GPM6B, Glycoprotein M6B, Sus scrofa

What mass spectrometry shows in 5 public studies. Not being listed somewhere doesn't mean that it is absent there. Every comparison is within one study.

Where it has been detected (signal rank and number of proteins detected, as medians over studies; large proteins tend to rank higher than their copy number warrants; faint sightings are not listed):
• caudate nucleus [rank 460 of 5100 (1 study)]
• heart [rank 530 of 2400 (1 study)]
• lung [rank 2000 of 6100 (1 study)]
• cerebral cortex [rank 2300 of 4600 (1 study)]
• pituitary gland [rank 4000 of 6400 (1 study)]

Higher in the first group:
• 240 days vs 60 days of age [backfat of Ningxiang barrow pigs]: 2.3x (n=3)
• 360 days vs 60 days of age [backfat of Ningxiang barrow pigs]: 1.8x (n=3)